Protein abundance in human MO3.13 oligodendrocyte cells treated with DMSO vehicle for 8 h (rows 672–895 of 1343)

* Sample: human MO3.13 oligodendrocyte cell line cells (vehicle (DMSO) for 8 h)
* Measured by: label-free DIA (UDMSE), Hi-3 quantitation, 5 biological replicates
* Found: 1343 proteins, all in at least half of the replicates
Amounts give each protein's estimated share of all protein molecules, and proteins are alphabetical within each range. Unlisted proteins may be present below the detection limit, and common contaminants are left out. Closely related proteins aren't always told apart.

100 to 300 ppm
* ABCA13, ATP-binding cassette sub-family A member 13
* ABCE1, ATP-binding cassette sub-family E member 1
* ACADVL, Very long-chain specific acyl-CoA dehydrogenase, mitochondrial
* AGPS, Alkyldihydroxyacetonephosphate synthase, peroxisomal
* AHSA1, Activator of 90 kDa heat shock protein ATPase homolog 1
* AIMP2, Aminoacyl tRNA synthase complex-interacting multifunctional protein 2
* AIP, AH receptor-interacting protein
* AKR1A1, Aldo-keto reductase family 1 member A1
* ALDH18A1, Delta-1-pyrroline-5-carboxylate synthase
* ALDH1B1, Aldehyde dehydrogenase X, mitochondrial
* ANP32B, Acidic leucine-rich nuclear phosphoprotein 32 family member B
* AP2A2, AP-2 complex subunit alpha-2
* ARPC3, Actin-related protein 2/3 complex subunit 3
* BANF1, Barrier-to-autointegration factor
* BAZ1B, Tyrosine-protein kinase BAZ1B
* BSG, Basigin
* C17orf113, Uncharacterized protein C17orf113
* CAPZB, F-actin-capping protein subunit beta
* CBX5, Chromobox protein homolog 5
* CCDC124, Coiled-coil domain-containing protein 124
* CCDC47, PAT complex subunit CCDC47
* CDC37, Hsp90 co-chaperone Cdc37
* CDC42, Cell division control protein 42 homolog
* CENPV, Centromere protein V
* CHD6, Chromodomain-helicase-DNA-binding protein 6
* CIRBP, Cold-inducible RNA-binding protein
* CKAP4, Cytoskeleton-associated protein 4
* CMPK1, UMP-CMP kinase
* CNPY2, Protein canopy homolog 2
* COX6B1, Cytochrome c oxidase subunit 6B1
* CROCC, Rootletin
* CRYZ, Quinone oxidoreductase
* CSNK2A1/CSNK2A3, Casein kinase II subunit alpha
* CSRP1, Cysteine and glycine-rich protein 1
* CTHRC1, Collagen triple helix repeat-containing protein 1
* CUTA, Protein CutA
* CYRIA/CYRIB, CYFIP-related Rac1 interactor A
* DCTN2, Dynactin subunit 2
* DDB1, DNA damage-binding protein 1
* DDX1, ATP-dependent RNA helicase DDX1
* DDX19B, ATP-dependent RNA helicase DDX19B
* DDX39A, ATP-dependent RNA helicase DDX39A
* DDX52, Probable ATP-dependent RNA helicase DDX52
* DKC1, H/ACA ribonucleoprotein complex subunit DKC1
* DNAJB4, DnaJ homolog subfamily B member 4
* DRG1, Developmentally-regulated GTP-binding protein 1
* DUT, Deoxyuridine 5'-triphosphate nucleotidohydrolase, mitochondrial
* EDF1, Endothelial differentiation-related factor 1
* EHD1, EH domain-containing protein 1
* EIF3CL/EIF3C, Eukaryotic translation initiation factor 3 subunit C-like protein
* EIF3E, Eukaryotic translation initiation factor 3 subunit E
* EIF3F, Eukaryotic translation initiation factor 3 subunit F
* EIF5, Eukaryotic translation initiation factor 5
* ELAC2, Zinc phosphodiesterase ELAC protein 2
* ELOC, Elongin-C
* ERH, Enhancer of rudimentary homolog
* ERLIN1, Erlin-1
* ETFA, Electron transfer flavoprotein subunit alpha, mitochondrial
* EWSR1, RNA-binding protein EWS
* FAHD1, Oxaloacetate tautomerase FAHD1, mitochondrial
* FARSA, Phenylalanine--tRNA ligase alpha subunit
* FDFT1, Squalene synthase
* FER, Tyrosine-protein kinase Fer
* FH, Fumarate hydratase, mitochondrial
* G3BP2, Ras GTPase-activating protein-binding protein 2
* GARIN5A, Golgi-associated RAB2 interactor protein 5A
* GART, Trifunctional purine biosynthetic protein adenosine-3
* GATAD2A, Transcriptional repressor p66-alpha
* GATM, Glycine amidinotransferase, mitochondrial
* GLO1, Lactoylglutathione lyase
* GLUD1, Glutamate dehydrogenase 1, mitochondrial
* GMPS, GMP synthase [glutamine-hydrolyzing]
* GNAI2, Guanine nucleotide-binding protein G(i) subunit alpha-2
* GNAI3, Guanine nucleotide-binding protein G(i) subunit alpha-3
* GNAT2, Guanine nucleotide-binding protein G(t) subunit alpha-2
* GNL3, Guanine nucleotide-binding protein-like 3
* GPD2, Glycerol-3-phosphate dehydrogenase, mitochondrial
* GSPT1, Eukaryotic peptide chain release factor GTP-binding subunit ERF3A
* GSR, Glutathione reductase, mitochondrial
* HADHB, Trifunctional enzyme subunit beta, mitochondrial
* HAT1, Histone acetyltransferase type B catalytic subunit
* HDAC2, Histone deacetylase 2
* HDGF, Hepatoma-derived growth factor
* HEATR5B, HEAT repeat-containing protein 5B
* HMOX2, Heme oxygenase 2
* HP1BP3, Heterochromatin protein 1-binding protein 3
* HSD17B10, 3-hydroxyacyl-CoA dehydrogenase type-2
* HSP90AA4P, Putative heat shock protein HSP 90-alpha A4
* HSP90AA5P, Putative heat shock protein HSP 90-alpha A5
* HSPA6, Heat shock 70 kDa protein 6
* HSPA7, Putative heat shock 70 kDa protein 7
* HYDIN, Hydrocephalus-inducing protein homolog
* IGF2BP3, Insulin-like growth factor 2 mRNA-binding protein 3
* ITIH6, Inter-alpha-trypsin inhibitor heavy chain H6
* LAP3, Cytosol aminopeptidase
* LASP1, LIM and SH3 domain protein 1
* LRRC45, Leucine-rich repeat-containing protein 45
* LSM12/FAAP100, Protein LSM12
* LUC7L, Putative RNA-binding protein Luc7-like 1
* MACROH2A2, Core histone macro-H2A.2
* MAP4, Microtubule-associated protein 4
* MAT2B, Methionine adenosyltransferase 2 subunit beta
* MCUR1, Mitochondrial calcium uniporter regulator 1
* MDC1, Mediator of DNA damage checkpoint protein 1
* MESD, LRP chaperone MESD
* MEST, Mesoderm-specific transcript homolog protein
* MKI67, Proliferation marker protein Ki-67
* MPHOSPH10, U3 small nucleolar ribonucleoprotein protein MPP10
* MRPL41, Large ribosomal subunit protein mL41
* MSH6, DNA mismatch repair protein Msh6
* MYL6, Myosin light polypeptide 6
* NACC2, Nucleus accumbens-associated protein 2
* NAP1L4, Nucleosome assembly protein 1-like 4
* NARS1, Asparagine--tRNA ligase, cytoplasmic
* NDUFA5, NADH dehydrogenase [ubiquinone] 1 alpha subcomplex subunit 5
* NDUFV2, NADH dehydrogenase [ubiquinone] flavoprotein 2, mitochondrial
* NIFK, MKI67 FHA domain-interacting nucleolar phosphoprotein
* NOLC1, Nucleolar and coiled-body phosphoprotein 1
* NOP2, 28S rRNA (cytosine(4447)-C(5))-methyltransferase
* NTPCR, Cancer-related nucleoside-triphosphatase
* NUBP2, Cytosolic Fe-S cluster assembly factor NUBP2
* NUMA1, Nuclear mitotic apparatus protein 1
* NUP155, Nuclear pore complex protein Nup155
* NUP35, Nucleoporin NUP35
* P3H1, Prolyl 3-hydroxylase 1
* PDCD11, Protein RRP5 homolog
* PDCD6, Programmed cell death protein 6
* PDHA1/PDHA2, Pyruvate dehydrogenase E1 component subunit alpha, somatic form, mitochondrial
* PDHB, Pyruvate dehydrogenase E1 component subunit beta, mitochondrial
* PDLIM3, PDZ and LIM domain protein 3
* PDLIM5, PDZ and LIM domain protein 5
* PEBP1, Phosphatidylethanolamine-binding protein 1
* PELP1, Proline-, glutamic acid- and leucine-rich protein 1
* PGAM4, Probable phosphoglycerate mutase 4
* PGK2, Phosphoglycerate kinase 2
* PHGDH, D-3-phosphoglycerate dehydrogenase
* PLEC, Plectin
* PNN, Pinin
* POLDIP3, Polymerase delta-interacting protein 3
* PPP1CA/PPP1CC, Serine/threonine-protein phosphatase PP1-alpha catalytic subunit
* PPP1R7, Protein phosphatase 1 regulatory subunit 7
* PRPF6, Pre-mRNA-processing factor 6
* PRPH, Peripherin
* PSAP, Prosaposin
* PSMA7, Proteasome subunit alpha type-7
* PSMB6, Proteasome subunit beta type-6
* PSMC3, 26S proteasome regulatory subunit 6A
* PSMD12, 26S proteasome non-ATPase regulatory subunit 12
* PSMD13, 26S proteasome non-ATPase regulatory subunit 13
* PSMD3, 26S proteasome non-ATPase regulatory subunit 3
* PSMD4, 26S proteasome non-ATPase regulatory subunit 4
* PSME2, Proteasome activator complex subunit 2
* PTBP3, Polypyrimidine tract-binding protein 3
* QARS1, Glutamine--tRNA ligase
* QKI, KH domain-containing RNA-binding protein QKI
* RAB2A, Ras-related protein Rab-2A
* RAB33B, Ras-related protein Rab-33B
* RAB39B, Ras-related protein Rab-39B
* RAB4B, Ras-related protein Rab-4B
* RALYL, RNA-binding Raly-like protein
* RAP1A, Ras-related protein Rap-1A
* RAVER1, Ribonucleoprotein PTB-binding 1
* RBBP7, Histone-binding protein RBBP7
* RDX, Radixin
* RNF2, E3 ubiquitin-protein ligase RING2
* RPL28, Large ribosomal subunit protein eL28
* RPL7L1, Ribosomal protein uL30-like
* RPN2, Dolichyl-diphosphooligosaccharide--protein glycosyltransferase subunit 2
* RPRD1B, Regulation of nuclear pre-mRNA domain-containing protein 1B
* RPS20, Small ribosomal subunit protein uS10
* RPS29, Small ribosomal subunit protein uS14
* RPS9, Small ribosomal subunit protein uS4
* RRP1B, Ribosomal RNA processing protein 1 homolog B
* RUVBL2, RuvB-like 2
* S100A10, Protein S100-A10
* SAFB, Scaffold attachment factor B1
* SAFB2, Scaffold attachment factor B2
* SAP18, Histone deacetylase complex subunit SAP18
* SAR1B, Small COPII coat GTPase SAR1B
* SCO1, Protein SCO1 homolog, mitochondrial
* SCP2, Sterol carrier protein 2
* SEC61A1, Protein transport protein Sec61 subunit alpha isoform 1
* SEPTIN6, Septin-6
* SERBP1, SERPINE1 mRNA-binding protein 1
* SF3A1, Splicing factor 3A subunit 1
* SFXN1, Sideroflexin-1
* SNRPA1, U2 small nuclear ribonucleoprotein A'
* SNRPB2, U2 small nuclear ribonucleoprotein B''
* SNRPD3, Small nuclear ribonucleoprotein Sm D3
* SNRPE, Small nuclear ribonucleoprotein E
* SPCS2, Signal peptidase complex subunit 2
* SPPL2B, Signal peptide peptidase-like 2B
* SRSF2, Serine/arginine-rich splicing factor 2
* SRSF9, Serine/arginine-rich splicing factor 9
* SSR4, Translocon-associated protein subunit delta
* SUMO2/SUMO3/SUMO4, Small ubiquitin-related modifier 2
* SUPT16H, FACT complex subunit SPT16
* TAF15, TATA-binding protein-associated factor 2N
* TAOK2, Serine/threonine-protein kinase TAO2
* TBL3, Transducin beta-like protein 3
* TCERG1, Transcription elongation regulator 1
* TMEM263, Transmembrane protein 263
* TOMM70, Mitochondrial import receptor subunit TOM70
* TOP1MT, DNA topoisomerase I, mitochondrial
* TOP2B, DNA topoisomerase 2-beta
* TOR1AIP1, Torsin-1A-interacting protein 1
* TPD52L2, Tumor protein D54
* TRIM72, Tripartite motif-containing protein 72
* TRIP12, E3 ubiquitin-protein ligase TRIP12
* TUBA1B/TUBA4B, Tubulin alpha-1B chain
* TUBA3E/YJEFN3, Tubulin alpha-3E chain
* TUBA4A, Tubulin alpha-4A chain
* UBQLN1, Ubiquilin-1
* UQCRC2, Cytochrome b-c1 complex subunit 2, mitochondrial
* USP10, Ubiquitin carboxyl-terminal hydrolase 10
* USP5, Ubiquitin carboxyl-terminal hydrolase 5
* VAMP2, Vesicle-associated membrane protein 2
* VASP, Vasodilator-stimulated phosphoprotein
* VCL, Vinculin
* WARS1, Tryptophan--tRNA ligase, cytoplasmic
* WAS, Actin nucleation-promoting factor WAS
* YWHAH, 14-3-3 protein eta
* YWHAQ, 14-3-3 protein theta
* ZNF326, DBIRD complex subunit ZNF326